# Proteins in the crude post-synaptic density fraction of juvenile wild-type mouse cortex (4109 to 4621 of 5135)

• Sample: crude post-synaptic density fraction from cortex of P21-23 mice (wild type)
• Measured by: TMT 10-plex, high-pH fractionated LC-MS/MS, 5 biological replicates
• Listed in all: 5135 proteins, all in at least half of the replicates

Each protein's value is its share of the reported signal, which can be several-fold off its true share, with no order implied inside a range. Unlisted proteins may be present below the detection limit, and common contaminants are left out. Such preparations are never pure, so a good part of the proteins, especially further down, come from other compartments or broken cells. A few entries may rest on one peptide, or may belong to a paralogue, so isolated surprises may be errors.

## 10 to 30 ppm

| gene | annotated in |
| --- | --- |
| Aarsd1 | cytoplasm |
| Abca5 | Golgi and lysosome |
| Abhd13 | membrane |
| Acadl | mitochondrion |
| Acadm | mitochondrion |
| Acvr1 | membrane |
| Adar | cytoplasm and nucleus |
| Afap1l1 | cytoplasm and cell projection |
| Agtpbp1 | cytoplasm and cytosol |
| Akap12 | cytoplasm and cytoskeleton |
| Akap13 | cytoplasm and cytosol |
| Akt1 | cytoplasm and nucleus |
| Amotl1 | cell junction and tight junction |
| Amz2 |  |
| Anapc5 | nucleus and cytoplasm |
| Ankfy1 | cytoplasm and endosome membrane |
| Ankrd26 | cytoplasm and cytosol |
| Ankrd33b |  |
| Ap1s2 | Golgi and cytoplasmic vesicle membrane |
| Ap4m1 | Golgi and early endosome |
| Apoa2 | secreted |
| Arfrp1 | Golgi |
| Arhgap17 | membrane and cytoplasm |
| Arhgap22 | cytoplasm and nucleus |
| Arhgef10 |  |
| Arhgef10l | cytoplasm |
| Armh3 | Golgi and cytoplasm |
| Arrb2 | cytoplasm and nucleus |
| Ascc2 | nucleus |
| Asphd2 | membrane |
| Atg12 | cytoplasm and preautophagosomal structure membrane |
| Atg9a | preautophagosomal structure membrane and cytoplasmic vesicle |
| Atl2 | endoplasmic reticulum |
| Atp11a | cell membrane and early endosome |
| Babam2 | cytoplasm and nucleus |
| Bbs7 | cell projection and cilium membrane |
| Bin2 | cytoplasm and cell projection |
| Blvrb | cytoplasm |
| Bmal1 | nucleus and cytoplasm |
| Bmp2k | nucleus |
| C1ql3 | secreted |
| C1qtnf4 | secreted |
| Cables1 | nucleus and cytoplasm |
| Camk2d | cell membrane and sarcolemma |
| Capn10 |  |
| Castor2 | cytoplasm and cytosol |
| Cbl | cytoplasm and cell membrane |
| Cbln1 | secreted and postsynaptic cell membrane |
| Cbr3 | cytoplasm |
| Cbx5 | nucleus and chromosome |
| Cc2d1b | nucleus |
| Ccar2 | nucleus and cytoplasm |
| Ccdc186 |  |
| Ccdc85b | nucleus and cytoplasm |
| Ccnt2 | cytoplasm and perinuclear region |
| Cd38 | membrane |
| Cdc37l1 | cytoplasm |
| Cdk11b |  |
| Cdk18 |  |
| Cdk19 | cytoplasm and perinuclear region |
| Cep120 | cytoplasm and cytoskeleton |
| Cept1 | endoplasmic reticulum and nucleus |
| Cers2 | endoplasmic reticulum |
| Cert1 | cytoplasm and Golgi |
| Cfh | secreted |
| Cgn | cell junction and tight junction |
| Chrm3 | cell membrane and postsynaptic cell membrane |
| Chst2 | Golgi |
| Cic | nucleus |
| Clcn6 | late endosome membrane |
| Clpp | mitochondrion |
| Cmc1 | mitochondrion |
| Cnbp | nucleus and cytoplasm |
| Cnnm2 | cell membrane |
| Cnnm3 | cell membrane |
| Col4a2 | secreted and extracellular space |
| Commd10 | cytoplasm and nucleus |
| Commd5 | nucleus and cytoplasm |
| Commd7 | cytoplasmic vesicle |
| Cops8 | cytoplasm and nucleus |
| Cpped1 | cytoplasm |
| Crebbp | cytoplasm and nucleus |
| Crppa | cytoplasm and cytosol |
| Crym | cytoplasm |
| Csnk1g2 | cytoplasm and cell cortex |
| Csrp2 | nucleus |
| Ctbp2 | nucleus and synapse |
| Cyb5r1 | membrane |
| Cybc1 | endoplasmic reticulum |
| Cyp2j6 | endoplasmic reticulum and microsome membrane |
| D8Ertd738e |  |
| Daglb | cell membrane |
| Dars2 | mitochondrion |
| Dcaf11 |  |
| Dchs1 | cell membrane |
| Dcp1b | cytoplasm and nucleus |
| Ddah1 |  |
| Ddi2 | cytoplasm and cytosol |
| Dennd10 | late endosome |
| Dennd4c | cytoplasmic vesicle membrane and cell membrane |
| Dhx36 | nucleus and cytoplasm |
| Dmac2 | mitochondrion |
| Dmap1 | nucleus and cytoplasm |
| Dnajc8 | nucleus |
| Doc2b | cytoplasm and cytoplasmic granule |
| Dock8 | cytoplasm and cell membrane |
| Dpp9 | cytoplasm and cytosol |
| Drd1 | cell membrane and endoplasmic reticulum |
| Dtnb | cytoplasm and postsynaptic density |
| Dusp15 | cell membrane |
| Dusp28 |  |
| Dvl1 | cell membrane and cytoplasm |
| Dync2i2 | cytoplasm and cytoskeleton |
| Dyrk1a | nucleus |
| Dyrk2 | cytoplasm and nucleus |
| Ecel1 | membrane |
| Egr3 | nucleus |
| Eif2s3y |  |
| Eif3g | cytoplasm and nucleus |
| Eipr1 | Golgi |
| Elac2 | mitochondrion and nucleus |
| Elmod2 |  |
| Elp5 | nucleus and cytoplasm |
| Ep400 | nucleus |
| Epha5 | cell membrane and cell projection |
| Epn1 | cytoplasm and cell membrane |
| Ercc2 | nucleus and cytoplasm |
| Ermn | cytoplasm and cytoskeleton |
| Fabp7 | cytoplasm |
| Fam114a2 |  |
| Fam131a |  |
| Fam136a |  |
| Fam210b | mitochondrion |
| Fam222b |  |
| Fam234b | membrane and Golgi |
| Fam76b | nucleus |
| Fastkd5 | mitochondrion |
| Fat4 | membrane |
| Fbxo6 | cytoplasm |
| Fdps | cytoplasm |
| Fem1aa | mitochondrion and cytoplasm |
| Fermt3 | cell projection and podosome |
| Fga | secreted |
| Fgf1 | secreted and cytoplasm |
| Flcn | lysosome and cytoplasm |
| Flywch1 | nucleus and chromosome |
| Foxk2 | nucleus and cytoplasm |
| Foxp1 | nucleus |
| Fsd1l |  |
| Fth1 | cytoplasm and cytoplasmic vesicle |
| Fv1 |  |
| Fxyd1 | cell membrane and sarcolemma |
| G3bp1 | cytoplasm and cytosol |
| Gabrd | cell membrane |
| Gabrg1 | postsynaptic cell membrane and cell membrane |
| Gdpd5 | endomembrane system and cytoplasm |
| Ghdc | endoplasmic reticulum and nucleus |
| Glmn |  |
| Glrb | postsynaptic cell membrane and synapse |
| Glrx3 | cytoplasm and cytosol |
| Gmeb2 | nucleus and cytoplasm |
| Gne | cytoplasm and cytosol |
| Gpx1 | cytoplasm and mitochondrion |
| Grcc10 | cytoplasm |
| Grn | secreted and lysosome |
| Gse1 |  |
| Gsr | mitochondrion and cytoplasm |
| Gss |  |
| Gsto1 | cytoplasm and cytosol |
| Gtpbp3 | mitochondrion |
| Hace1 | Golgi and cytoplasm |
| Hagh | mitochondrion and cytoplasm |
| Hccs | mitochondrion and membrane |
| Hdgf | nucleus and cytoplasm |
| Herc4 | cytoplasm and cytosol |
| Hexd | cytoplasm and nucleus |
| Hibadh | mitochondrion |
| Hira | nucleus and pml body |
| Hkdc1 | cytoplasm and mitochondrion |
| Hmgb3 | nucleus and chromosome |
| Hmgn3 | nucleus |
| Hpcal4 |  |
| Hrh1 | cell membrane |
| Hspa12b |  |
| Hspb1 | cytoplasm and nucleus |
| Htatsf1 | nucleus and chromosome |
| Ide | cytoplasm and cytosol |
| Igsf1 | membrane and secreted |
| Ikbkg | cytoplasm and nucleus |
| Inpp5b | cytoplasm and cytosol |
| Ints1 | nucleus |
| Ints12 | nucleus |
| Ipo11 | cytoplasm and nucleus |
| Iqgap1 | cell membrane and nucleus |
| Ireb2 | cytoplasm |
| Irs1 | cytoplasm and nucleus |
| Isca1 | mitochondrion |
| Isoc1 |  |
| Itgb1bp1 | nucleus and cytoplasm |
| Itpk1 |  |
| Kcna2 | cell membrane and membrane |
| Kcna4 | cell membrane and cell projection |
| Kcnab3 | cytoplasm |
| Kcnj2 | cell membrane and sarcolemma |
| Kctd8 | presynaptic cell membrane and postsynaptic cell membrane |
| Kiaa0319 | cell membrane and early endosome membrane |
| Klhl15 | nucleus |
| Klhl22 | cytoplasm and cytosol |
| Lamb2 | secreted and extracellular space |
| Lamtor1 | lysosome and late endosome membrane |
| Larp6 | cytoplasm and nucleus |
| Lgals9 | cytoplasm and nucleus |
| Lipe | cell membrane and membrane |
| Lrrc4 | membrane and postsynaptic cell membrane |
| Luc7l2 | nucleus and nucleoplasm |
| Mad1l1 | nucleus and chromosome |
| Magee1 | cytoplasm and perinuclear region |
| Man2c1 | cytoplasm |
| Manf | secreted and endoplasmic reticulum |
| Map3k13 | cytoplasm and membrane |
| Mapkbp1 | cytoplasm and nucleus |
| Mcl1 | membrane and cytoplasm |
| Mcm3ap | cytoplasm and nucleus |
| Me1 | cytoplasm |
| Mef2c | nucleus and cytoplasm |
| Mef2d | nucleus |
| Micall2 | cell membrane and cell junction |
| Minar1 | cell membrane |
| Mkrn3 | nucleus |
| Mms19 | nucleus and cytoplasm |
| Mri1 | cytoplasm and nucleus |
| Mrpl20 | mitochondrion |
| Mrps14 | mitochondrion |
| Mrrf | mitochondrion |
| mt-Nd3 | mitochondrion |
| Myo9b | cytoplasm and cell cortex |
| Nat14 | membrane |
| Nck1 | cytoplasm and endoplasmic reticulum |
| Ncoa1 | nucleus |
| Ndn | cytoplasm and nucleus |
| Ndnf | secreted |
| Ndufaf8 | mitochondrion |
| Nkain2 | cell membrane |
| Nkiras2 | cytoplasm |
| Nlgn1 | cell membrane and postsynaptic density |
| Nmnat1 | nucleus and cytoplasm |
| Nob1 | nucleus |
| Nosip | cytoplasm and nucleus |
| Nrp2 | membrane |
| Nsd2 | nucleus and chromosome |
| Nub1 | nucleus |
| Nubpl | mitochondrion |
| Nucks1 | nucleus and chromosome |
| Osbpl2 | cytoplasm and cytosol |
| Osbpl9 | late endosome membrane and Golgi |
| P4ha1 | endoplasmic reticulum |
| Pafah1b2 | cytoplasm |
| Palmd | cytoplasm and cell projection |
| Pan2 | cytoplasm and p-body |
| Pank4 | cytoplasm |
| Papss1 |  |
| Pccb | mitochondrion |
| Pde8a |  |
| Pde9a | cell projection and ruffle membrane |
| Pds5a | nucleus |
| Pdzd4 | cytoplasm and cell cortex |
| Pgm3 |  |
| Pgs1 | mitochondrion |
| Phf14 | nucleus and chromosome |
| Phf20l1 | nucleus |
| Pigq | membrane |
| Plcg1 | cell projection and lamellipodium |
| Plekhm2 | cytoplasm and lysosome |
| Plk2 | cytoplasm and cytoskeleton |
| Plrg1 | nucleus |
| Pltp | secreted and nucleus |
| Pmm1 | cytoplasm |
| Pnma2 | nucleus and nucleolus |
| Ppm1b | cytoplasm and cytosol |
| Ppp1r13l | cytoplasm and nucleus |
| Ppp1r2 |  |
| Ppp6c | mitochondrion and cytoplasm |
| Prkab2 |  |
| Prkcq | cytoplasm and cell membrane |
| Prkrip1 | nucleus and nucleolus |
| Prp4k | nucleus and chromosome |
| Psmd4 |  |
| Psph | cytoplasm and cytosol |
| Ptbp3 |  |
| Ptms |  |
| Ptpn6 | cytoplasm and nucleus |
| Pwp1 | nucleus and nucleolus |
| Q6PIU9 |  |
| Q922C1 |  |
| Qki | cytoplasm and nucleus |
| Rabgap1l | early endosome and Golgi |
| Rabggtb |  |
| Rai1 | cytoplasm and nucleus |
| Rbbp4 | nucleus and chromosome |
| Rbfa | mitochondrion |
| Rbm3 | nucleus and cytoplasm |
| Rbm33 | nucleus and cytoplasm |
| Rcn2 | endoplasmic reticulum |
| Retreg3 | endoplasmic reticulum |
| Rfc1 | nucleus |
| Rgl1 |  |
| Rgs19 | membrane |
| Rnf25 | cytoplasm |
| Rnft2 | membrane |
| Rnpep | secreted |
| Rps6ka1 | nucleus and cytoplasm |
| Rusc1 | cytoplasm and nucleus |
| Samd10 |  |
| Samd4b | cytoplasm and nucleus |
| Sap130 | nucleus |
| Sar1b | endoplasmic reticulum and Golgi |
| Sash1 | cytoplasm |
| Satb2 | nucleus |
| Sco1 | mitochondrion |
| Scrg1 | secreted |
| Scube1 | secreted and cell membrane |
| Sdf2l1 | endoplasmic reticulum |
| Sec61a2 | endoplasmic reticulum |
| Selenoo | mitochondrion |
| Sema4f | cell membrane and postsynaptic density |
| Sema5b | membrane |
| Sema6b | cell membrane |
| Sema6d | cell membrane |
| Sez6l | cell membrane and endoplasmic reticulum |
| Sft2d3 | membrane |
| Sgsm3 | cytoplasm |
| Sh3rf1 | cytoplasm and perinuclear region |
| Sidt2 | lysosome and cell membrane |
| Siglec1 | cell membrane and secreted |
| Sirt4 | mitochondrion |
| Skic8 | nucleus and cytoplasm |
| Slc14a1 | cell membrane and basolateral cell membrane |
| Slc1a4 | membrane and melanosome |
| Slc24a3 | cell membrane |
| Slc25a31 | mitochondrion and membrane |
| Slc25a32 | mitochondrion |
| Slc25a36 | mitochondrion |
| Slc39a7 | endoplasmic reticulum and Golgi |
| Slc5a3 | apical cell membrane and basolateral cell membrane |
| Slc6a4 | cell membrane and endomembrane system |
| Smarca1 | nucleus |
| Smg5 | cytoplasm and nucleus |
| Smug1 | nucleus |
| Snx15 | cytoplasm and membrane |
| Snx33 | cytoplasm and cytosol |
| Son | nucleus |
| Spart | cytoplasm and midbody |
| Spats2 | cytoplasm |
| Spock2 | secreted and extracellular space |
| Sptlc1 | endoplasmic reticulum |
| Srm |  |
| Srrt | nucleus and nucleoplasm |
| Srsf5 | nucleus |
| Ssx2ip | cell junction and adherens junction |
| Stard7 | mitochondrion |
| Stk25 | cytoplasm and Golgi |
| Stk38l | cytoplasm and cytoskeleton |
| Stx8 | membrane |
| Sun1 | nucleus and cytoplasmic vesicle |
| Surf4 | endoplasmic reticulum and Golgi |
| Svip | membrane and smooth endoplasmic reticulum membrane |
| Syap1 | cytoplasm and perinuclear region |
| Synm | cytoplasm and cytoskeleton |
| Szt2 | lysosome and peroxisome |
| Tacc2 | cytoplasm and nucleus |
| Taf5l | nucleus |
| Tagln2 |  |
| Tbc1d12 | endosome |
| Tbc1d15 | cytoplasm |
| Tbcd | cell junction and tight junction |
| Tbck | cytoplasm and cytoskeleton |
| Tceal5 | nucleus |
| Tcf20 | nucleus |
| Tent4b | nucleus and nucleolus |
| Thyn1 | nucleus |
| Timm22 | mitochondrion |
| Timm8a1 | mitochondrion |
| Tle5 | nucleus |
| Tmem100 | cell membrane and membrane |
| Tmem201 | nucleus |
| Tmem30a | membrane and cell membrane |
| Tmem63c | endoplasmic reticulum and cell membrane |
| Tmem87b | Golgi |
| Tnfaip8l3 | cytoplasm and cell membrane |
| Togaram1 | cell projection and cilium |
| Tph2 |  |
| Trim41 | cytoplasm and nucleus |
| Trmt10c | mitochondrion |
| Ttc39c |  |
| Ttc8 | cytoplasm and cytoskeleton |
| Ttc9 |  |
| Ttc9b |  |
| Tulp3 | nucleus and cell membrane |
| Tulp4 | cytoplasm |
| Tyro3 | cell membrane |
| Tyw3 |  |
| Ubp1 | nucleus |
| Ufsp2 | endoplasmic reticulum and cytoplasm |
| Usp21 | cytoplasm and nucleus |
| Usp33 | cytoplasm and perinuclear region |
| Usp4 | cytoplasm and nucleus |
| Vldlr | membrane and clathrin-coated pit |
| Vta1 | cytoplasm and endosome membrane |
| Wbp11 | nucleus and cytoplasm |
| Wdfy1 | early endosome |
| Wdr18 | nucleus and nucleolus |
| Wdr24 | lysosome |
| Wdr33 | nucleus |
| Wrap73 | cytoplasm and cytoskeleton |
| Wrnip1 | nucleus and cytoplasm |
| Xkr7 | cell membrane |
| Xxylt1 | endoplasmic reticulum |
| Yeats4 | nucleus |
| Zc3h11a | nucleus |
| Zeb2 | nucleus and chromosome |
| Zmat4 | nucleus |
| Znf354c | nucleus and cytoplasm |
| Znrd2 | cytoplasm |

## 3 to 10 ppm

| gene | annotated in |
| --- | --- |
| Acta2 | cytoplasm and cytoskeleton |
| Adam17 | cell membrane and secreted |
| Adck5 | membrane |
| Ago3 | cytoplasm and p-body |
| Alg11 | endoplasmic reticulum |
| Antxr1 | cell membrane and cell projection |
| Arhgap27 | cytoplasm and membrane |
| B9d1 | cytoplasm and cytoskeleton |
| Bcar1 | cell junction and focal adhesion |
| Bcar3 | cytoplasm and cell junction |
| Brap | cytoplasm |
| C9orf72 | nucleus and cytoplasm |
| Carm1 | nucleus and cytoplasm |
| Carmil2 | cytoplasm and cytoskeleton |
| Carmil3 | cytoplasm and cell membrane |
| Cbx3 | nucleus |
| Cdc16 |  |
| Clcn2 | cell membrane and myelin membrane |
| Clcn4 | early endosome membrane and late endosome membrane |
| Cnih2 | endoplasmic reticulum and postsynaptic density |
| Cog6 | Golgi |
| Cpsf6 | nucleus and nucleoplasm |
| Ctcf | nucleus and nucleoplasm |
| Cul7 | cytoplasm and cytoskeleton |
| Cyth3 | cytoplasm and cytosol |
| Dcn | secreted and extracellular space |
| Dhrs13 | secreted |
| Dnajc25 | membrane |
| Efnb1 | cell membrane and membrane raft |
| Eif2d | cytoplasm |
| Emb | cell membrane and synapse |
| Ero1b | endoplasmic reticulum |
| Frg1 | nucleus and cajal body |
| Frmd5 | cell junction and adherens junction |
| Gfod2 | secreted and extracellular space |
| Gorasp2 | Golgi and endoplasmic reticulum |
| Grb14 | cytoplasm and endosome membrane |
| Grk5 | cytoplasm and nucleus |
| Hdhd5 |  |
| Hk2 | mitochondrion and cytoplasm |
| Ik | nucleus and nucleoplasm |
| Inpp5d | cytoplasm and cell membrane |
| Isyna1 | cytoplasm |
| Kcnh5 | membrane |
| Kctd5 | cytoplasm and cytosol |
| Lamp1 | lysosome and endosome membrane |
| Lamp5 | cytoplasmic vesicle membrane and cell membrane |
| Lss | endoplasmic reticulum |
| Men1 | nucleus |
| Mmtag2 |  |
| Mocs3 | cytoplasm and cytosol |
| Mrps17 | mitochondrion |
| Ndufaf5 | mitochondrion |
| Ndufaf6 | mitochondrion |
| Nme2 | cytoplasm and cell projection |
| Otud7b | cytoplasm and nucleus |
| Pcbp3 | cytoplasm |
| Pcdh8 | cell membrane and cell projection |
| Pcdhb18 | cell membrane |
| Pde4a | cytoplasm and cytosol |
| Pigh | cytoplasm |
| Plcd3 | membrane and cytoplasm |
| Polr3e | nucleus |
| Prkg1 | cytoplasm |
| Psmf1 | cytoplasm and endoplasmic reticulum |
| Ptpn1 | endoplasmic reticulum |
| Rc3h2 | cytoplasm and p-body |
| Rhobtb3 | Golgi |
| Rps19bp1 | nucleus and nucleolus |
| Sephs1 | cell membrane and nucleus |
| Slc23a2 | cell membrane |
| Slc25a24 | mitochondrion |
| Smad4 | cytoplasm and nucleus |
| Spice1 | cytoplasm and cytoskeleton |
| St7 | membrane |
| Syndig1 | cell membrane and early endosome membrane |
| Tbcb | cytoplasm and cytoskeleton |
| Tmem160 | mitochondrion |
| Tmem185a | cell projection and dendrite |
| Tnip1 | cytoplasm and nucleus |
| Tspan2 | membrane |
| Ubl5 | cytoplasm and nucleus |
| Ufc1 |  |
| Unc45a | cytoplasm and perinuclear region |
| Usp53 | cell junction and tight junction |
| Wac | nucleus |
| Zdbf2 |  |
| Znf148 | nucleus |
| Zw10 | cytoplasm and endoplasmic reticulum |
| Zyx | cytoplasm and cytoskeleton |